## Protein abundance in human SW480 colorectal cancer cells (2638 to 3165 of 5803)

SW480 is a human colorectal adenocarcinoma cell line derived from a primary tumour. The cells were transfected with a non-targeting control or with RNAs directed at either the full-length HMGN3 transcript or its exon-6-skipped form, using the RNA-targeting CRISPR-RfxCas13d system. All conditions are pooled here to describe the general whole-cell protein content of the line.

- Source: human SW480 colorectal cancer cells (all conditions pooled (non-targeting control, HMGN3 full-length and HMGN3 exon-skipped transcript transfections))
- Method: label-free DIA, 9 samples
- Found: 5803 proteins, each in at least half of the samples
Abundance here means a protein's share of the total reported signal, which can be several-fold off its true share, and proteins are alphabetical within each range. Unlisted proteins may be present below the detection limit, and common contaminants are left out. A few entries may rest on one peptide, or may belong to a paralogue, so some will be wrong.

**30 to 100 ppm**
- AASDHPPT (L-aminoadipate-semialdehyde dehydrogenase-phosphopantetheinyl transferase)
- ABAT (4-aminobutyrate aminotransferase, mitochondrial)
- ABCB10 (ATP-binding cassette sub-family B member 10, mitochondrial)
- ABCB8 (Mitochondrial potassium channel ATP-binding subunit)
- ABHD14B (Putative protein-lysine deacylase ABHD14B)
- ABI1 (Abl interactor 1)
- ACO1 (Cytoplasmic aconitate hydratase)
- ACOT1 (Acyl-coenzyme A thioesterase 1)
- ACOT8 (Acyl-coenzyme A thioesterase 8)
- ACP2 (Lysosomal acid phosphatase)
- ACTR1A (Alpha-centractin)
- ADAM9 (Disintegrin and metalloproteinase domain-containing protein 9)
- ADGRG1 (Adhesion G-protein coupled receptor G1)
- ADIRF (Adipogenesis regulatory factor)
- AGPAT3 (1-acyl-sn-glycerol-3-phosphate acyltransferase gamma)
- AHCTF1 (Protein ELYS)
- AIDA (Axin interactor, dorsalization-associated protein)
- AKAP2
- AKAP8L (A-kinase anchor protein 8-like)
- AKR1A1 (Aldo-keto reductase family 1 member A1)
- ANAPC7 (Anaphase-promoting complex subunit 7)
- ANO6 (Anoctamin-6)
- ANP32E (Acidic leucine-rich nuclear phosphoprotein 32 family member E)
- AP1G1 (AP-1 complex subunit gamma-1)
- AP3B1 (AP-3 complex subunit beta-1)
- ARF6 (ADP-ribosylation factor 6)
- ARFGAP1 (ADP-ribosylation factor GTPase-activating protein 1)
- ARHGEF2 (Rho guanine nucleotide exchange factor 2)
- ARID1A (AT-rich interactive domain-containing protein 1A)
- ARID2 (AT-rich interactive domain-containing protein 2)
- ARL1 (ADP-ribosylation factor-like protein 1)
- ARPC1A (Actin-related protein 2/3 complex subunit 1A)
- ARSA (Arylsulfatase A)
- ASPSCR1 (Tether containing UBX domain for GLUT4)
- ATF1 (Cyclic AMP-dependent transcription factor ATF-1)
- ATG9A (Autophagy-related protein 9A)
- ATN1 (Atrophin-1)
- ATP11C (Phospholipid-transporting ATPase IG)
- ATP13A1 (Endoplasmic reticulum transmembrane helix translocase)
- ATP2B1 (Plasma membrane calcium-transporting ATPase 1)
- ATP4A (Potassium-transporting ATPase alpha chain 1)
- ATP6AP1 (V-type proton ATPase subunit S1)
- ATP6AP2 (Renin receptor)
- ATP6V1H (V-type proton ATPase subunit H)
- ATPAF1 (ATP synthase mitochondrial F1 complex assembly factor 1)
- ATPAF2 (ATP synthase mitochondrial F1 complex assembly factor 2)
- ATRIP (ATR-interacting protein)
- ATXN10 (Ataxin-10)
- BAIAP2 (BAR/IMD domain-containing adapter protein 2)
- BCAP29 (B-cell receptor-associated protein 29)
- BCL2L13 (Bcl-2-like protein 13)
- BCL9L (B-cell CLL/lymphoma 9-like protein)
- BET1L (BET1-like protein)
- BLVRB (Flavin reductase (NADPH))
- BORCS6 (BLOC-1-related complex subunit 6)
- BPNT2 (Golgi-resident adenosine 3',5'-bisphosphate 3'-phosphatase)
- BRCC3 (Lys-63-specific deubiquitinase BRCC36)
- BRD1 (Bromodomain-containing protein 1)
- C11orf54 (Ester hydrolase C11orf54)
- C19orf25 (UPF0449 protein C19orf25)
- C9orf64
- C9orf78 (Splicing factor C9orf78)
- CABP7 (Calcium-binding protein 7)
- CAMSAP3 (Calmodulin-regulated spectrin-associated protein 3)
- CARD19 (Caspase recruitment domain-containing protein 19)
- CBLL1 (E3 ubiquitin-protein ligase Hakai)
- CBX8 (Chromobox protein homolog 8)
- CC2D1A (Coiled-coil and C2 domain-containing protein 1A)
- CCDC127 (Coiled-coil domain-containing protein 127)
- CCDC6 (Coiled-coil domain-containing protein 6)
- CCS (Copper chaperone for superoxide dismutase)
- CD70 (CD70 antigen)
- CDC123 (Translation initiation factor eIF2 assembly protein)
- CDC23 (Cell division cycle protein 23 homolog)
- CDH13 (Cadherin-13)
- CDK11B (Cyclin-dependent kinase 11B)
- CDK13 (Cyclin-dependent kinase 13)
- CDK4 (Cyclin-dependent kinase 4)
- CDKN2AIP (CDKN2A-interacting protein)
- CENPB (Major centromere autoantigen B)
- CENPC (Centromere protein C)
- CEP131 (Centrosomal protein of 131 kDa)
- CETN2 (Centrin-2)
- CHCHD4 (Mitochondrial intermembrane space import and assembly protein 40)
- CHP1 (Calcineurin B homologous protein 1)
- CHST13 (Carbohydrate sulfotransferase 13)
- CHTF18 (Chromosome transmission fidelity protein 18 homolog)
- CIAO1 (Probable cytosolic iron-sulfur protein assembly protein CIAO1)
- CIAO2B (Cytosolic iron-sulfur assembly component 2B)
- CKAP2 (Cytoskeleton-associated protein 2)
- CLU (Clusterin)
- CMTR1 (Cap-specific mRNA (nucleoside-2'-O-)-methyltransferase 1)
- CNOT3 (CCR4-NOT transcription complex subunit 3)
- COA6 (Cytochrome c oxidase assembly factor 6 homolog)
- COA7 (Cytochrome c oxidase assembly factor 7)
- COG4 (Conserved oligomeric Golgi complex subunit 4)
- COG8 (Conserved oligomeric Golgi complex subunit 8)
- COPE (Coatomer subunit epsilon)
- COPS5 (COP9 signalosome complex subunit 5)
- COQ9 (Ubiquinone biosynthesis protein COQ9, mitochondrial)
- COX16 (Cytochrome c oxidase assembly protein COX16 homolog, mitochondrial)
- CREB1 (Cyclic AMP-responsive element-binding protein 1)
- CSRP1 (Cysteine and glycine-rich protein 1)
- CTDP1 (RNA polymerase II subunit A C-terminal domain phosphatase)
- CUL4A (Cullin-4A)
- CUL5 (Cullin-5)
- CUSTOS (Protein CUSTOS)
- CWC22 (Pre-mRNA-splicing factor CWC22 homolog)
- CXorf38 (Uncharacterized protein CXorf38)
- D2HGDH (D-2-hydroxyglutarate dehydrogenase, mitochondrial)
- DAXX (Death domain-associated protein 6)
- DBR1 (Lariat debranching enzyme)
- DCAF7 (DDB1- and CUL4-associated factor 7)
- DCUN1D3 (DCN1-like protein 3)
- DDX49 (Probable ATP-dependent RNA helicase DDX49)
- DERPC (Decreased expression in renal and prostate cancer protein)
- DGUOK (Deoxyguanosine kinase, mitochondrial)
- DHRS2 (Dehydrogenase/reductase SDR family member 2, mitochondrial)
- DHRS4 (Dehydrogenase/reductase SDR family member 4)
- DHX35 (Probable ATP-dependent RNA helicase DHX35)
- DHX38 (Pre-mRNA-splicing factor ATP-dependent RNA helicase PRP16)
- DMAC2L (ATP synthase subunit s, mitochondrial)
- DMAP1 (DNA methyltransferase 1-associated protein 1)
- DNAJB6 (DnaJ homolog subfamily B member 6)
- DNAJC5 (DnaJ homolog subfamily C member 5)
- DNLZ (DNL-type zinc finger protein)
- DNM2 (Dynamin-2)
- DNTTIP1 (Deoxynucleotidyltransferase terminal-interacting protein 1)
- DTD1 (D-aminoacyl-tRNA deacylase 1)
- EARS2 (Nondiscriminating glutamyl-tRNA synthetase EARS2, mitochondrial)
- EED (Polycomb protein EED)
- EEF1E1 (Eukaryotic translation elongation factor 1 epsilon-1)
- EEFSEC (Selenocysteine-specific elongation factor)
- EIF2B5 (Translation initiation factor eIF2B subunit epsilon)
- EIPR1 (EARP and GARP complex-interacting protein 1)
- ELP1 (Elongator complex protein 1)
- ELP3 (Elongator complex protein 3)
- EMC4 (ER membrane protein complex subunit 4)
- ENY2 (Transcription and mRNA export factor ENY2)
- EPM2AIP1 (EPM2A-interacting protein 1)
- EPPK1 (Epiplakin)
- ERBIN (Erbin)
- ESRP2 (Epithelial splicing regulatory protein 2)
- ETV6 (Transcription factor ETV6)
- EVPL (Envoplakin)
- EXOSC7 (Exosome complex component RRP42)
- FAHD1 (Oxaloacetate tautomerase FAHD1, mitochondrial)
- FAM169A (Soluble lamin-associated protein of 75 kDa)
- FAM210A (Protein FAM210A)
- FAM234A (Protein FAM234A)
- FAM241B (Protein FAM241B)
- FAM76A (Protein FAM76A)
- FAM83H (Protein FAM83H)
- FAM8A1 (Protein FAM8A1)
- FAR1 (Fatty acyl-CoA reductase 1)
- FASTKD2 (FAST kinase domain-containing protein 2, mitochondrial)
- FBXO22 (F-box only protein 22)
- FDFT1 (Squalene synthase)
- FNDC3A (Fibronectin type-III domain-containing protein 3A)
- FTO (Alpha-ketoglutarate-dependent dioxygenase FTO)
- FUT8 (Alpha-(1,6)-fucosyltransferase)
- FXN (Frataxin, mitochondrial)
- FXR2 (RNA-binding protein FXR2)
- GABPA (GA-binding protein alpha chain)
- GALK1 (Galactokinase)
- GATB (Glutamyl-tRNA(Gln) amidotransferase subunit B, mitochondrial)
- GCDH (Glutaryl-CoA dehydrogenase, mitochondrial)
- GCLM (Glutamate--cysteine ligase regulatory subunit)
- GFUS (GDP-L-fucose synthase)
- GGCT (Gamma-glutamylcyclotransferase)
- GGCX (Vitamin K-dependent gamma-carboxylase)
- GHDC (GH3 domain-containing protein)
- GIGYF2 (GRB10-interacting GYF protein 2)
- GINS1 (DNA replication complex GINS protein PSF1)
- GJB1 (Gap junction beta-1 protein)
- GLIPR2 (Golgi-associated plant pathogenesis-related protein 1)
- GMDS (GDP-mannose 4,6 dehydratase)
- GMPPA (Mannose-1-phosphate guanylyltransferase regulatory subunit alpha)
- GMPPB (Mannose-1-phosphate guanylyltransferase catalytic subunit beta)
- GNL2 (Nucleolar GTP-binding protein 2)
- GOLGA4 (Golgin subfamily A member 4)
- GOLGA7 (Golgin subfamily A member 7)
- GPR107 (Protein GPR107)
- GRIPAP1 (GRIP1-associated protein 1)
- GTF2A1 (Transcription initiation factor IIA subunit 1)
- GTF2B (Transcription initiation factor IIB)
- GTF3C4 (General transcription factor 3C polypeptide 4)
- GYG1 (Glycogenin-1)
- HMBS (Porphobilinogen deaminase)
- HMCES (Abasic site processing protein HMCES)
- HS2ST1 (Heparan sulfate 2-O-sulfotransferase 1)
- HSBP1 (Heat shock factor-binding protein 1)
- HSD17B8 ((3R)-3-hydroxyacyl-CoA dehydrogenase)
- HSPA12A (Heat shock 70 kDa protein 12A)
- HYPK (Huntingtin-interacting protein K)
- IGBP1 (Immunoglobulin-binding protein 1)
- IGSF8 (Immunoglobulin superfamily member 8)
- ILKAP (Integrin-linked kinase-associated serine/threonine phosphatase 2C)
- IMPA1 (Inositol monophosphatase 1)
- INTS1 (Integrator complex subunit 1)
- INTS10 (Integrator complex subunit 10)
- INTS11 (Integrator complex subunit 11)
- INTS2 (Integrator complex subunit 2)
- INTS3 (Integrator complex subunit 3)
- INTS4 (Integrator complex subunit 4)
- INTS7 (Integrator complex subunit 7)
- INTS8 (Integrator complex subunit 8)
- IRF2BP1 (Interferon regulatory factor 2-binding protein 1)
- IRF3 (Interferon regulatory factor 3)
- ISCA2 (Iron-sulfur cluster assembly 2 homolog, mitochondrial)
- ISG15 (Ubiquitin-like protein ISG15)
- ITGA5 (Integrin alpha-5)
- ITPA (Inosine triphosphate pyrophosphatase)
- ITPKA (Inositol-trisphosphate 3-kinase A)
- JMJD6 (Bifunctional arginine demethylase and lysyl-hydroxylase JMJD6)
- KCT2 (Keratinocyte-associated transmembrane protein 2)
- Keratin
- KIF22 (Kinesin-like protein KIF22)
- KIF2C (Kinesin-like protein KIF2C)
- KIFC1 (Kinesin-like protein KIFC1)
- KLC1 (Kinesin light chain 1)
- KNSTRN (Small kinetochore-associated protein)
- KPNA1 (Importin subunit alpha-5)
- KPNA3 (Importin subunit alpha-4)
- LAMB3 (Laminin subunit beta-3)
- LAMC1 (Laminin subunit gamma-1)
- LANCL2 (LanC-like protein 2)
- LDAH (Lipid droplet-associated hydrolase)
- LEO1 (RNA polymerase-associated protein LEO1)
- LGALS8 (Galectin-8)
- LIMS1 (LIM and senescent cell antigen-like-containing domain protein 1)
- LLGL1 (Lethal(2) giant larvae protein homolog 1)
- LNPK (Endoplasmic reticulum junction formation protein lunapark)
- LPCAT3 (Lysophospholipid acyltransferase 5)
- LRBA (Lipopolysaccharide-responsive and beige-like anchor protein)
- LSM2 (U6 snRNA-associated Sm-like protein LSm2)
- LUC7L (Putative RNA-binding protein Luc7-like 1)
- LYRM1 (LYR motif-containing protein 1)
- LYRM2 (LYR motif-containing protein 2)
- MACROH2A2 (Core histone macro-H2A.2)
- MAFF (Transcription factor MafF)
- MAP2K3 (Dual specificity mitogen-activated protein kinase kinase 3)
- MARCHF5 (E3 ubiquitin-protein ligase MARCHF5)
- MARK2 (Serine/threonine-protein kinase MARK2)
- MBD2 (Methyl-CpG-binding domain protein 2)
- MEAF6 (Chromatin modification-related protein MEAF6)
- MECP2 (Methyl-CpG-binding protein 2)
- MED1 (Mediator of RNA polymerase II transcription subunit 1)
- MED13 (Mediator of RNA polymerase II transcription subunit 13)
- MED14 (Mediator of RNA polymerase II transcription subunit 14)
- MED20 (Mediator of RNA polymerase II transcription subunit 20)
- MED4 (Mediator of RNA polymerase II transcription subunit 4)
- METAP2 (Methionine aminopeptidase 2)
- METTL1 (tRNA (guanine-N(7)-)-methyltransferase)
- METTL16 (RNA N(6)-adenosine-methyltransferase METTL16)
- MFSD6 (Major facilitator superfamily domain-containing protein 6)
- MGAT5 (Alpha-1,6-mannosylglycoprotein 6-beta-N-acetylglucosaminyltransferase A)
- MICOS10 (MICOS complex subunit MIC10)
- MIEN1 (Migration and invasion enhancer 1)
- MMUT (Methylmalonyl-CoA mutase, mitochondrial)
- MNAT1 (CDK-activating kinase assembly factor MAT1)
- MPP7 (MAGUK p55 subfamily member 7)
- MPRIP (Myosin phosphatase Rho-interacting protein)
- MRGBP (MRG/MORF4L-binding protein)
- MRI1 (Methylthioribose-1-phosphate isomerase)
- MRPL16 (Large ribosomal subunit protein uL16m)
- MRPL50 (Large ribosomal subunit protein mL50)
- MRPS21 (Small ribosomal subunit protein bS21m)
- MSI2 (RNA-binding protein Musashi homolog 2)
- MT-CO3 (Cytochrome c oxidase subunit 3)
- MTA3 (Metastasis-associated protein MTA3)
- MTAP (S-methyl-5'-thioadenosine phosphorylase)
- MYO18A
- MYO1B (Unconventional myosin-Ib)
- MYO6 (Unconventional myosin-VI)
- NAB2 (NGFI-A-binding protein 2)
- NCAPD3 (Condensin-2 complex subunit D3)
- NCKAP1 (Nck-associated protein 1)
- NCOR1 (Nuclear receptor corepressor 1)
- NDRG3 (Protein NDRG3)
- NEU1 (Sialidase-1)
- NFIC (Nuclear factor 1 C-type)
- NFXL1 (NF-X1-type zinc finger protein NFXL1)
- NFYB (Nuclear transcription factor Y subunit beta)
- NIPBL (Nipped-B-like protein)
- NLE1 (Notchless protein homolog 1)
- NMNAT1 (Nicotinamide/nicotinic acid mononucleotide adenylyltransferase 1)
- NOL8 (Nucleolar protein 8)
- NOL9 (Polynucleotide 5'-hydroxyl-kinase NOL9)
- NOSIP (Nitric oxide synthase-interacting protein)
- NPEPL1 (Probable aminopeptidase NPEPL1)
- NRM (Nurim)
- NSMCE1 (Non-structural maintenance of chromosomes element 1 homolog)
- NTMT1 (N-terminal Xaa-Pro-Lys N-methyltransferase 1)
- NTPCR (Cancer-related nucleoside-triphosphatase)
- NUDCD2 (NudC domain-containing protein 2)
- NUDT1 (Oxidized purine nucleoside triphosphate hydrolase)
- NUP43 (Nucleoporin Nup43)
- OSBPL1A (Oxysterol-binding protein-related protein 1)
- OSTM1 (Osteopetrosis-associated transmembrane protein 1)
- OXR1 (Oxidation resistance protein 1)
- PAPSS2 (Bifunctional 3'-phosphoadenosine 5'-phosphosulfate synthase 2)
- PARVA (Alpha-parvin)
- PATJ (InaD-like protein)
- PATL1 (Protein PAT1 homolog 1)
- PAWR (PRKC apoptosis WT1 regulator protein)
- PAXX (Protein PAXX)
- PBXIP1 (Pre-B-cell leukemia transcription factor-interacting protein 1)
- PDK3 ([Pyruvate dehydrogenase (acetyl-transferring)] kinase isozyme 3, mitochondrial)
- PDPR (Pyruvate dehydrogenase phosphatase regulatory subunit, mitochondrial)
- PDXK (Pyridoxal kinase)
- PEA15 (Astrocytic phosphoprotein PEA-15)
- PEX6 (Peroxisomal ATPase PEX6)
- PFAS (Phosphoribosylformylglycinamidine synthase)
- PFKFB4 (6-phosphofructo-2-kinase/fructose-2,6-bisphosphatase 4)
- PGM2 (Phosphopentomutase)
- PHKA2 (Phosphorylase b kinase regulatory subunit alpha, liver isoform)
- PHLDB1 (Pleckstrin homology-like domain family B member 1)
- PHLDB2 (Pleckstrin homology-like domain family B member 2)
- PICALM (Phosphatidylinositol-binding clathrin assembly protein)
- PIGS (GPI-anchor transamidase component PIGS)
- PIGT (GPI-anchor transamidase component PIGT)
- PIK3C2A (Phosphatidylinositol 4-phosphate 3-kinase C2 domain-containing subunit alpha)
- PLCB3 (1-phosphatidylinositol 4,5-bisphosphate phosphodiesterase beta-3)
- PLEKHA6 (Pleckstrin homology domain-containing family A member 6)
- PLXNA1 (Plexin-A1)
- PMM2 (Phosphomannomutase 2)
- PNP (Purine nucleoside phosphorylase)
- PNPLA6 (Patatin-like phospholipase domain-containing protein 6)
- POFUT1 (GDP-fucose protein O-fucosyltransferase 1)
- POGLUT1 (Protein O-glucosyltransferase 1)
- POLA1 (DNA polymerase alpha catalytic subunit)
- POLA2 (DNA polymerase alpha subunit B)
- POLR2D (DNA-directed RNA polymerase II subunit RPB4)
- POLR2H (DNA-directed RNA polymerases I, II, and III subunit RPABC3)
- POLR3A (DNA-directed RNA polymerase III subunit RPC1)
- POLR3C (DNA-directed RNA polymerase III subunit RPC3)
- POP4 (Ribonuclease P protein subunit p29)
- PPAN (Suppressor of SWI4 1 homolog)
- PPIH (Peptidyl-prolyl cis-trans isomerase H)
- PPIL3 (Peptidyl-prolyl cis-trans isomerase-like 3)
- PPP1R13L (RelA-associated inhibitor)
- PPP1R7 (Protein phosphatase 1 regulatory subunit 7)
- PPP1R8 (Nuclear inhibitor of protein phosphatase 1)
- PPP2R5C (Serine/threonine-protein phosphatase 2A 56 kDa regulatory subunit gamma isoform)
- PPP3CA (Protein phosphatase 3 catalytic subunit alpha)
- PPP4R3B (Serine/threonine-protein phosphatase 4 regulatory subunit 3B)
- PPT2 (Lysosomal thioesterase PPT2)
- PREP (Prolyl endopeptidase)
- PRKRA (Interferon-inducible double-stranded RNA-dependent protein kinase activator A)
- PRPF38B (Pre-mRNA-splicing factor 38B)
- PRPSAP2 (Phosphoribosyl pyrophosphate synthase-associated protein 2)
- PSMB9 (Proteasome subunit beta type-9)
- PSMD9 (26S proteasome non-ATPase regulatory subunit 9)
- PSMF1 (Proteasome inhibitor PI31 subunit)
- PSMG1 (Proteasome assembly chaperone 1)
- PSMG2 (Proteasome assembly chaperone 2)
- PTPN11 (Tyrosine-protein phosphatase non-receptor type 11)
- PTPN2 (Tyrosine-protein phosphatase non-receptor type 2)
- PTPN23 (Tyrosine-protein phosphatase non-receptor type 23)
- PTRHD1 (Putative peptidyl-tRNA hydrolase PTRHD1)
- PUM1 (Pumilio homolog 1)
- PURA (Transcriptional activator protein Pur-alpha)
- PVR (Poliovirus receptor)
- PXMP2 (Peroxisomal membrane protein 2)
- PYCARD (Apoptosis-associated speck-like protein containing a CARD)
- PYGO2 (Pygopus homolog 2)
- QKI (KH domain-containing RNA-binding protein QKI)
- QRICH1 (Transcriptional regulator QRICH1)
- QTRT2 (Queuine tRNA-ribosyltransferase accessory subunit 2)
- RAB11FIP1 (Rab11 family-interacting protein 1)
- RAB22A (Ras-related protein Rab-22A)
- RAB23 (Ras-related protein Rab-23)
- RAB43 (Ras-related protein Rab-43)
- RAB8B (Ras-related protein Rab-8B)
- RANBP3 (Ran-binding protein 3)
- RBBP6 (E3 ubiquitin-protein ligase RBBP6)
- RBM34 (RNA-binding protein 34)
- RBMS2 (RNA-binding motif, single-stranded-interacting protein 2)
- RCC1L (RCC1-like G exchanging factor-like protein)
- RELA (Transcription factor p65)
- RHBDD2 (Rhomboid domain-containing protein 2)
- RING1 (E3 ubiquitin-protein ligase RING1)
- RNASET2 (Ribonuclease T2)
- RNF149 (E3 ubiquitin-protein ligase RNF149)
- RNF185 (E3 ubiquitin-protein ligase RNF185)
- RNF213 (E3 ubiquitin-protein ligase RNF213)
- RO60 (RNA-binding protein RO60)
- RPAP3 (RNA polymerase II-associated protein 3)
- RPRD1A (Regulation of nuclear pre-mRNA domain-containing protein 1A)
- RPS6KA3 (Ribosomal protein S6 kinase alpha-3)
- RRP15 (RRP15-like protein)
- RSF1 (Remodeling and spacing factor 1)
- RSRC2 (Arginine/serine-rich coiled-coil protein 2)
- RUSF1 (RUS family member 1)
- SAR1A (Small COPII coat GTPase SAR1A)
- SCAF11 (Protein SCAF11)
- SCAF8 (SR-related and CTD-associated factor 8)
- SCAMP1 (Secretory carrier-associated membrane protein 1)
- SCD (Stearoyl-CoA desaturase)
- SDC4 (Syndecan-4)
- SDCBP (Syntenin-1)
- SDF2 (Stromal cell-derived factor 2)
- SDF2L1 (Stromal cell-derived factor 2-like protein 1)
- SEC13 (Protein SEC13 homolog)
- SEC23B (Protein transport protein Sec23B)
- SEC24A (Protein transport protein Sec24A)
- SEL1L (Protein sel-1 homolog 1)
- SEPHS1 (Selenide, water dikinase 1)
- SEPTIN8 (Septin-8)
- SERF2 (Small EDRK-rich factor 2)
- SERINC5 (Serine incorporator 5)
- SH2D4A (SH2 domain-containing protein 4A)
- SH3GL1 (Endophilin-A2)
- SH3GLB2 (Endophilin-B2)
- SIRT3 (NAD-dependent protein deacetylase sirtuin-3, mitochondrial)
- SLC12A2 (Solute carrier family 12 member 2)
- SLC12A4 (Solute carrier family 12 member 4)
- SLC25A15 (Mitochondrial ornithine transporter 1)
- SLC25A40 (Mitochondrial glutathione transporter SLC25A40)
- SLC38A10 (Solute carrier family 38 member 10)
- SLC44A1 (Choline transporter-like protein 1)
- SLC5A6 (Sodium-dependent multivitamin transporter)
- SLC6A6 (Sodium- and chloride-dependent taurine transporter)
- SLC7A1 (High affinity cationic amino acid transporter 1)
- SLC9A3R2
- SLK (STE20-like serine/threonine-protein kinase)
- SLMAP (Sarcolemmal membrane-associated protein)
- SLX9 (Ribosome biogenesis protein SLX9 homolog)
- SMS (Spermine synthase)
- SNAP29 (Synaptosomal-associated protein 29)
- SNX4 (Sorting nexin-4)
- SNX6 (Sorting nexin-6)
- SNX9 (Sorting nexin-9)
- SOD2 (Superoxide dismutase [Mn], mitochondrial)
- SPAG9 (C-Jun-amino-terminal kinase-interacting protein 4)
- SPATA20 (Spermatogenesis-associated protein 20)
- SPECC1L (Cytospin-A)
- SPIN1 (Spindlin-1)
- SPTY2D1 (Protein SPT2 homolog)
- SRFBP1 (Serum response factor-binding protein 1)
- SRGAP2 (SLIT-ROBO Rho GTPase-activating protein 2)
- SRP72 (Signal recognition particle subunit SRP72)
- SRSF8 (Serine/arginine-rich splicing factor 8)
- STK24 (Serine/threonine-protein kinase 24)
- STRIP1 (Striatin-interacting protein 1)
- STRN4 (Striatin-4)
- STX10 (Syntaxin-10)
- SWAP70 (Switch-associated protein 70)
- SYK (Tyrosine-protein kinase SYK)
- SYS1 (Protein SYS1 homolog)
- TACO1 (Translational activator of cytochrome c oxidase 1)
- TAF5 (Transcription initiation factor TFIID subunit 5)
- TAMM41 (Phosphatidate cytidylyltransferase, mitochondrial)
- TAP1 (Antigen peptide transporter 1)
- TASOR (Protein TASOR)
- TAX1BP3 (Tax1-binding protein 3)
- TBC1D4 (TBC1 domain family member 4)
- TDRKH (Tudor and KH domain-containing protein)
- TERF2 (Telomeric repeat-binding factor 2)
- THG1L (Probable tRNA(His) guanylyltransferase)
- TIMELESS (Protein timeless homolog)
- TIMM29 (Mitochondrial import inner membrane translocase subunit Tim29)
- TLCD3A (TLC domain-containing protein 3A)
- TLE5 (TLE family member 5)
- TM7SF2 (Delta(14)-sterol reductase TM7SF2)
- TMA7 (Translation machinery-associated protein 7)
- TMEM179B (Transmembrane protein 179B)
- TMEM223 (Transmembrane protein 223)
- TMEM92 (Transmembrane protein 92)
- TOE1 (Target of EGR1 protein 1)
- TOR1A (Torsin-1A)
- TPD52 (Tumor protein D52)
- TPRN (Taperin)
- TRIM4 (E3 ubiquitin-protein ligase TRIM4)
- TRIM47 (E3 ubiquitin-protein ligase TRIM47)
- TRIM56 (E3 ubiquitin-protein ligase TRIM56)
- TRIOBP (TRIO and F-actin-binding protein)
- TRMT1 (tRNA (guanine(26)-N(2))-dimethyltransferase)
- TRRAP (Transformation/transcription domain-associated protein)
- TRUB1 (Pseudouridylate synthase TRUB1)
- TSC22D1 (TSC22 domain family protein 1)
- TTC19 (Tetratricopeptide repeat protein 19, mitochondrial)
- TUBB2B (Tubulin beta-2B chain)
- TXNRD2 (Thioredoxin reductase 2, mitochondrial)
- UACA (Uveal autoantigen with coiled-coil domains and ankyrin repeats)
- UBAP2 (Ubiquitin-associated protein 2)
- UBE2N (Ubiquitin-conjugating enzyme E2 N)
- UBE2S (Ubiquitin-conjugating enzyme E2 S)
- UBE3A (Ubiquitin-protein ligase E3A)
- UBL3 (Ubiquitin-like protein 3)
- UBR5 (E3 ubiquitin-protein ligase UBR5)
- UFC1 (Ubiquitin-fold modifier-conjugating enzyme 1)
- UNC45A (Protein unc-45 homolog A)
- UQCC3 (Ubiquinol-cytochrome-c reductase complex assembly factor 3)
- URB1 (Nucleolar pre-ribosomal-associated protein 1)
- USP36 (Ubiquitin carboxyl-terminal hydrolase 36)
- USP9X (Ubiquitin carboxyl-terminal hydrolase 9X)
- UTP11 (Probable U3 small nucleolar RNA-associated protein 11)
- VAC14 (Protein VAC14 homolog)
- VBP1 (Prefoldin subunit 3)
- VMP1 (Vacuole membrane protein 1)
- VPS26B (Vacuolar protein sorting-associated protein 26B)
- VPS33A (Vacuolar protein sorting-associated protein 33A)
- VPS4A (Vacuolar protein sorting-associated protein 4A)
- VPS72 (Vacuolar protein sorting-associated protein 72 homolog)
- VWA8 (von Willebrand factor A domain-containing protein 8)
- WAPL (Wings apart-like protein homolog)
- WARS1 (Tryptophan--tRNA ligase, cytoplasmic)
- WASF2 (Actin-binding protein WASF2)
- WDFY1 (WD repeat and FYVE domain-containing protein 1)
- WDHD1 (WD repeat and HMG-box DNA-binding protein 1)
- WIZ (Protein Wiz)
- WNK1 (Serine/threonine-protein kinase WNK1)
- WWC3 (Protein WWC3)
- XPC (DNA repair protein complementing XP-C cells)
- YIF1A (Protein YIF1A)
- YKT6 (Synaptobrevin homolog YKT6)
- ZC3H13 (Zinc finger CCCH domain-containing protein 13)
- ZDHHC5 (Palmitoyltransferase ZDHHC5)
- ZFP36L1 (mRNA decay activator protein ZFP36L1)
- ZGPAT (Zinc finger CCCH-type with G patch domain-containing protein)
- ZMYM2 (Zinc finger MYM-type protein 2)
- ZNF428 (Zinc finger protein 428)
- ZNF638 (Zinc finger protein 638)
- ZNF687 (Zinc finger protein 687)
- ZNF787 (Zinc finger protein 787)
- ZW10 (Centromere/kinetochore protein zw10 homolog)